== Mus musculus Inmt Indolethylamine N-methyltransferase ==

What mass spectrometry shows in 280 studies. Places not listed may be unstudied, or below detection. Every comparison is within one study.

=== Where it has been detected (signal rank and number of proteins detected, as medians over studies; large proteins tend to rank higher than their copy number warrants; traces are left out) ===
* nucleus pulposus: #10 of 4300 (1 study)
* lung: #29 of 5000 (22 studies, middle half 20 to 68)
* kidney cortex: #67 of 1700 (1 study)
* hepatocytes: #140 of 3600 (6 studies, 51 to 680)
* liver: #160 of 4300 (99 studies, middle half 97 to 280)
* lung neutrophils: #190 of 3800 (1 study)
* trachea: #120 of 1300 (1 study)
* primary hepatocytes: #270 of 4900 (2 studies, 250 to 290)
* alveolar type 2 cells: #260 of 3700 (1 study)
* kidney: #300 of 4800 (26 studies, middle half 160 to 580)
* lung tumor: #330 of 5000 (2 studies, 220 to 450)
* subcutaneous white adipose tissue: #380 of 6100 (3 studies, 180 to 500)
* prostate: #300 of 3100 (2 studies, 280 to 310)
* kidney tubules: #420 of 6100 (2 studies, 400 to 450)
* gonadal white adipose tissue: #180 of 1000 (1 study)
* flexor digitorum brevis muscle: #260 of 1700 (1 study)
* seminal vesicle: #160 of 560 (1 study)
* subcutaneous adipose tissue: #620 of 6200 (2 studies, 530 to 720)
* forepaw: #390 of 1800 (1 study)
* gonadal adipose tissue: #750 of 6400 (1 study)
* urine: #440 of 2000 (1 study)
* thoracic aorta: #680 of 4400 (2 studies, 440 to 920)
* aorta: #550 of 2800 (6 studies, 320 to 1100)
* epididymal white adipose tissue: #740 of 4800 (5 studies, 160 to 1200)
* cortical thymic epithelial cells: #630 of 2900 (1 study)
* cochlea: #420 of 1300 (1 study)
* visceral adipose tissue: #970 of 6300 (2 studies, 410 to 1500)
* thymus: #1200 of 7900 (2 studies, 700 to 1600)
* synovial fluid: #600 of 2000 (1 study)
* paw skin: #1200 of 6900 (2 studies, 620 to 1700)
* kidney (Mus musculus with Mouse kidney parvovirus): #640 of 2100 (1 study)
* blood plasma: #490 of 1100 (2 studies, 260 to 710)
* bronchoalveolar lavage fluid: #480 of 1100 (3 studies, 72 to 680)
* left atrium: #1100 of 5300 (2 studies, 750 to 1500)
* submandibular gland: #940 of 3900 (1 study)
* kidney glomerulus: #1400 of 8800 (1 study)
* podocytes: #1400 of 7400 (1 study)
* extensor digitorum longus muscle: #940 of 3400 (2 studies, 590 to 1300)
* rectus femoris muscle: #890 of 2700 (1 study)
* adipose tissue: #1400 of 6500 (1 study)
* soleus muscle: #1000 of 3500 (8 studies, middle half 650 to 1400)
* reprogrammed hepatocytes: #1100 of 3800 (1 study)
* diaphragm: #1400 of 6100 (1 study)
* sublingual gland: #1200 of 3900 (1 study)
* liver-recruited macrophages: #1300 of 4600 (1 study)
* small mesenteric artery: #650 of 1100 (1 study)
* glomerulus: #1300 of 4100 (4 studies, 550 to 1800)
* right atrium: #1500 of 5500 (2 studies, 870 to 2100)
* pancreas: #1800 of 7400 (2 studies, 1300 to 2300)
* sperm: #1300 of 4200 (3 studies, 800 to 2100)
* gastrocnemius muscle: #1300 of 3800 (4 studies, 680 to 1700)
* gonadal white adipocytes: #2000 of 7600 (1 study)
* cerebrospinal fluid: #1100 of 2000 (2 studies, 740 to 1400)
* sciatic nerve: #1900 of 6400 (5 studies, 690 to 2900)
* muscle: #1400 of 3500 (1 study)
* tendon: #1500 of 3600 (1 study)
* mammary xenograft tumor (Homo sapiens with Mus musculus): #2200 of 8100 (1 study)
* skeletal muscle: #1400 of 3200 (11 studies, middle half 1000 to 1600)
* quadriceps muscle: #1400 of 3100 (3 studies, 1100 to 1900)
* TtT/GF cells: #1100 of 2000 (1 study)
* tibialis anterior muscle: #1400 of 2800 (1 study)
* triceps brachii muscle: #1200 of 2000 (1 study)
* liver sinusoidal endothelial cells: #2100 of 6500 (1 study)
* right ventricle: #1800 of 4900 (3 studies, 1400 to 2800)
* brown adipose tissue: #1900 of 4700 (8 studies, middle half 1500 to 2500)
* heart: #1900 of 4700 (12 studies, middle half 1600 to 2400)
* peripheral nerve: #1600 of 2900 (1 study)
* stomach: #2600 of 7700 (1 study)
* skeletal muscle fibers: #1300 of 1800 (1 study)
* heart left ventricle: #2200 of 5000 (3 studies, 950 to 3000)
* superior mesenteric artery: #1500 of 2400 (1 study)
* astrocytes: #2400 of 6100 (1 study)
* glomeruli: #3100 of 9700 (1 study)
* neural progenitor cells: #1600 of 2400 (1 study)
* left ventricle: #2500 of 4900 (4 studies, 2300 to 3300)
* microglia: #3500 of 8300 (2 studies, 2300 to 4800)
* cortex: #3300 of 6700 (1 study)
* cecum: #2600 of 4200 (1 study)
* spleen: #3800 of 8400 (2 studies, 3300 to 4300)
* colon: #3600 of 6800 (4 studies, 2400 to 4600)
* cortical astrocytes: #3600 of 6500 (1 study)
* ovary: #3700 of 5900 (1 study)
* dorsal root ganglion: #4800 of 8800 (2 studies, 3900 to 5600)
* intestine: #4900 of 8000 (1 study)
* forebrain: #4800 of 7600 (1 study)
* brain endothelial cells: #4800 of 7200 (1 study)
* small intestine: #4700 of 6900 (1 study)

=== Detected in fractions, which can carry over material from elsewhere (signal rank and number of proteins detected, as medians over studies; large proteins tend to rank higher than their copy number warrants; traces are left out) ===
* lung, nuclear extract: #26 of 7400 (1 study)
* liver, cytoplasm: #79 of 6600 (1 study)
* liver, nuclear extract: #81 of 6500 (1 study)
* lung, soluble fraction: #44 of 1900 (1 study)
* lung, insoluble fraction: #53 of 2000 (1 study)
* lung, extracellular vesicles: #88 of 2600 (1 study)
* liver, membranes: #120 of 3500 (1 study)
* liver, extracellular vesicles: #83 of 1400 (1 study)
* hepatocytes, culture medium: #110 of 1400 (1 study)
* kidney, nuclear extract: #310 of 7200 (1 study)
* liver, post-nuclear supernatant: #240 of 3800 (1 study)
* primary hepatocytes, culture medium: #220 of 2900 (1 study)
* lung, integral membranes: #290 of 2200 (1 study)
* liver, extracellular matrix: #470 of 2800 (1 study)
* liver, mitochondria: #610 of 2200 (3 studies, 120 to 610)
* gastrocnemius muscle, soluble fraction: #1200 of 4300 (1 study)

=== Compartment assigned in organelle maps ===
* cytoplasm: liver

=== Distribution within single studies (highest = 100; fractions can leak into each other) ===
* left atrium 100, right atrium 54, right ventricle 25, left ventricle 19
* lung 100, liver 58, kidney 36, skeletal muscle 22, down to spleen 13
* liver 100, kidney 72, brain 9
* lung 100, kidney 34
* liver 100, kidney 75, brain 11
* lung 100, liver 16, kidney 15, subcutaneous white adipose tissue 12, down to spleen 1
* paw skin 100, sciatic nerve 82, dorsal root ganglion 7

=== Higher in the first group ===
* 50 uM H2O2 for 12 h vs untreated, in mouse 661W photoreceptor-derived cells: 1.6× (n=3)
* 5 days after Trypanosoma brucei brucei infection vs before infection, in haptoglobin-knockout mice, in blood plasma of haptoglobin-knockout mice: quantified only in Hp-/-, infected (n=4)
* BACE1 inhibitor vs control diet, in APPPS1 mice, in cerebrospinal fluid of 21.5-month-old APPPS1 mice: 1.8× (n=8)
* 4 weeks vs 1 week of age, in kidney of C57BL/6J mice: 13× (n=10)
* old (20 months) vs young (3 months), in left ventricle of male C57BL/6J mice: 2.6× (n=5)
* hepatocyte GR knockout vs GFP control, unfed at zeitgeber time 12, in liver of adult Nr3c1 fl/fl mice: 1.8× (n=6)
* hepatocyte GR knockout vs GFP control, fed at zeitgeber time 18, in liver of adult Nr3c1 fl/fl mice: 1.7× (n=6)
* 4 weeks vs 1 week of age, in liver of C57BL/6J mice: 20× (n=10)
* Western diet with sugar water vs low-fat control diet, in liver of adult male B6129SF1/J mice: 3× (n=10)
* p62 T352A knock-in vs p62 wild type, both with hepatocyte Atg7 knockout, in cytoplasmic fraction of livers from 3-month-old C57BL/6 mice: 4.6×
* 14-week-old vs 4-week-old females, in paw skin (dermis and epidermis) of C57BL/6J mice: 6× (n=4)
* old (20 months) vs young (3 months), in right ventricle of male C57BL/6J mice: 1.7× (n=5)
* 14-week-old vs 4-week-old females, in sciatic nerve of C57BL/6J mice: 3.5× (n=3)
* proximal tubule megalin deletion vs Cre-negative control, before cardiac arrest and CPR, in 24 h urine collections from adult LRP2(fl/fl);apoE-Cre mice: 2.3× (n=2)
* old (20 months) vs young (3 months), in ventricular septum of male C57BL/6J mice: 1.9× (n=5)

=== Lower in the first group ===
* obese vs lean mice, SEC-isolated AdEVs, in adipocyte-derived extracellular vesicles from epididymal white adipose tissue of male C57BL/6J mice, isolated by size-exclusion chromatography: 2.7× (n=4)
* angiotensin II infusion vs saline, in aorta segments of adult male Apoe-/- mice: 2.7× (n=48)
* angiotensin II infusion vs saline, in aorta segments of adult male Ldlr-/- mice: 3× (n=48)
* high-fat diet vs regular chow diet, 6 months, in aorta of Ldlr-deficient mice: 2× (n=4)
* LPS (48 h) vs unchallenged, wild type mice, in bronchoalveolar lavage fluid of mice: 3.1×
* LPS (48 h) vs unchallenged, mannose receptor knockout mice, in bronchoalveolar lavage fluid of mice: 5.9×
* neonatal vs normal-hearing adult, in cochleae of male BALB/c mice vs cochleae of adult male BALB/c mice: quantified only in Normal adult (n=3)
* wild-type Citrobacter rodentium infection vs uninfected, in intestinal epithelial cells isolated from the colon of mice: 5.2× (n=2)
* unilateral ureteral obstruction vs sham operation, in kidney of adult mice: 11× (n=5)
* high-fat diet, L-NAME and chronic hypoxia vs standard chow diet, in left ventricle of adult mice: 2.1× (n=5)
* chronic hypoxia added to high-fat diet and L-NAME vs high-fat diet and L-NAME alone, in left ventricle of adult mice: 1.5× (n=5)
* DEN-induced tumor vs saline-treated liver, in mitochondria isolated from liver of adult C3H/HeJ mice: 7.2× (n=8)
* DEN-induced tumor vs nontumor tissue of DEN-treated mice, in mitochondria isolated from liver of adult C3H/HeJ mice: 4.2× (n=9)
* Apc/Smad4 intestinal cancer cachexia vs wild-type littermates, females, in liver of C57BL/6N-background mice: 2.4× (n=2)
* Apc/Smad4 intestinal cancer cachexia vs wild-type littermates, males, in liver of C57BL/6N-background mice: 4.3× (n=2)
* SEKI melanoma xenograft cachexia vs tumour-free controls, females, in liver of BALB/c nude mice: 4.5× (n=2)
* SEKI melanoma xenograft cachexia vs tumour-free controls, males, in liver of BALB/c nude mice: 3.5× (n=2)
* CDAHFD vs regular chow, in liver of mice: 3.3× (n=6)
* hepatocyte Tsc1 knockout vs wild type, in livers of adult female mice after 24 h fasting: 1.3× (n=4)
* hepatocyte Tsc1 knockout with RagA GTP vs wild type, in livers of adult female mice after 24 h fasting: 2.1× (n=4)
* liver-specific Lonp1 knockout vs wild type, in liver of mice: 7.6× (n=3)
* cold (5 °C) vs thermoneutral (30 °C), 3 weeks, in liver of male C57BL/6J mice: 1.8× (n=8)
* hepatocyte-specific Atg7 knockout vs control, in cytoplasmic fraction of livers from 3-month-old C57BL/6 mice: 3.6×
* hepatocyte Atg7 knockout with p62 S351A vs control, in cytoplasmic fraction of livers from 3-month-old C57BL/6 mice: 2×
* C26 tumour-bearing cachexia vs PBS control, both vehicle-treated, in liver of adult male CD2F1 mice: 3.1× (n=4)
* long-acting glucagon analogue vs vehicle, chow diet, in liver of mice: 2.8× (n=4)
* high-fat diet vs normal chow diet, in liver of mice: 1.5× (n=8)
* bleomycin-induced fibrosis at day 28 vs healthy day 0, in lung tissue of mice: 2.8× (n=4)
* bleomycin vs saline, in Vcan heterozygous mice, in lung tissue of mice: 3.4× (n=3)
* bleomycin (21 days) vs PBS, in wild type, in lung of adult C57BL/6J mice: 1.8× (n=3)
* overfeeding-induced obesity vs ad libitum obesity, in conditioned medium from ex vivo cultured perigonadal adipose tissue of adult male C57BL/6J mice: 3.7× (n=5)
* Pkp2 conditional knockout vs control, in right ventricle of mice: 1.6× (n=5)
* high-fat diet, L-NAME and chronic hypoxia vs standard chow diet, in right ventricle of adult mice: 2.2× (n=4)
* chronic hypoxia added to high-fat diet and L-NAME vs high-fat diet and L-NAME alone, in right ventricle of adult mice: 1.7× (n=5)
* skin incision vs sham, in skin of mice: 3.7× (n=3)
* high-fat diet vs control diet, in subcutaneous white adipose tissue of adult male C57BL/6 mice: 4.7× (n=6)
* high-fat diet in low responders vs control diet, in subcutaneous white adipose tissue of adult male C57BL/6 mice: 2.6× (n=5)
* cold (5 °C) vs thermoneutral (30 °C), 3 weeks, in subcutaneous white adipose tissue of male C57BL/6J mice: 1.7× (n=5)
* smooth muscle-specific LRP1 knockout vs wild type, in superior mesenteric artery of 14-week-old mice: quantified only in wild type (n=4)
* high-fat diet vs control diet, in visceral white adipose tissue of adult male C57BL/6 mice: 4.7× (n=6)
* high-fat diet in low responders vs control diet, in visceral white adipose tissue of adult male C57BL/6 mice: 4.8× (n=6)

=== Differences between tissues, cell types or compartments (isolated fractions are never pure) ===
* cTECs vs mTECs, in Mus musculus: 2.6× higher (n=3)
* distal vs proximal colon epithelium, in Mus musculus: 2.7× higher (n=4)
* dorsal spinal cord vs dorsal root ganglia, in Mus musculus: quantified only in DRG (n=6)
* kidney vs brain, in Mus musculus: 8× higher (n=2)
* kidney vs brain, in Mus musculus: 6.5× higher (n=2)
* kidney vs liver, ZT4, in Mus musculus nuclear extract: 3.8× lower (n=3)
* kidney vs liver, ZT7, in Mus musculus nuclear extract: 2.4× lower (n=3)
* kidney vs liver, ZT10, in Mus musculus nuclear extract: 7.7× lower (n=3)
* left atrium vs left ventricle, in heart tissue of mice: 5.4× higher (n=3)
* liver vs kidney, in Mus musculus: 1.6× higher (n=4)
* liver vs brain, in Mus musculus: 11× higher (n=2)
* liver vs brain, in Mus musculus: 8.8× higher (n=2)
* lung vs kidney, in Mus musculus: 2.5× higher (n=3)
* lung vs liver, in Mus musculus membranes: 1.5× higher (n=3)
* lung vs liver, ZT7, in Mus musculus nuclear extract: 1.9× higher (n=3)
* right atrium vs right ventricle, in heart tissue of mice: 2.1× higher (n=3)